## r, Multifunctional protein r, Drosophila melanogaster

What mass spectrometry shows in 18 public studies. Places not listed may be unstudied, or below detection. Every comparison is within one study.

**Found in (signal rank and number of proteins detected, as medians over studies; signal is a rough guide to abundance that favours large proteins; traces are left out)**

* S2R+ cells	rank 180 of 4200 (1 study)
* preblastoderm embryo extract	rank 180 of 2500 (1 study)
* testis	rank 520 of 5700 (1 study)
* embryo	rank 290 of 1600 (1 study)
* S2 cells	rank 740 of 1400 (1 study)
* prepupa	rank 1700 of 6900 (1 study)
* S2 cells (Drosophila melanogaster with Cricket paralysis virus)	rank 760 of 1400 (1 study)
* larva	rank 1500 of 5100 (2 studies, 1400 to 1600)
* head	rank 1500 of 4600 (4 studies, 680 to 2400)
* whole body	rank 1600 of 4900 (2 studies, 970 to 2200)
* flight muscle	rank 1500 of 2200 (1 study)

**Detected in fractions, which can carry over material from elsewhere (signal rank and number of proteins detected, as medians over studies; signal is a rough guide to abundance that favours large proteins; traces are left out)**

* ovarian somatic cells, chromatin	rank 140 of 690 (1 study)
* S2 cells, lipid droplets	rank 920 of 4100 (1 study)

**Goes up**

* P. entomophila infection (16 h) vs uninfected [dissected guts of adult male Drosophila melanogaster]: 1.6-fold (n=5)
* P. entomophila infection (16 h) vs uninfected [dissected guts of adult female Drosophila melanogaster]: 1.9-fold (n=5)

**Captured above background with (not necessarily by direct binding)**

* NTAP-Ph pull-down vs mock pull-down [anti-protein A pull-downs from cryo-milled Drosophila melanogaster embryos]: 2.2-fold (n=3)
* Golgi Mgat2-TurboID vs cytosolic V5-TurboID labeling [NeutrAvidin pull-downs of biotinylated proteins from fat body of Drosophila melanogaster larvae 6 h after wing imaginal disc ablation]: 2.1-fold (n=3)
* Myc-GFP-Hakai long pull-down vs Myc-GFP alone [GFP-trap pull-downs from Drosophila S2R+ cells]: 4.4-fold (n=2)
* Myc-GFP-Hakai short pull-down vs Myc-GFP alone [GFP-trap pull-downs from Drosophila S2R+ cells]: 2.8-fold (n=2)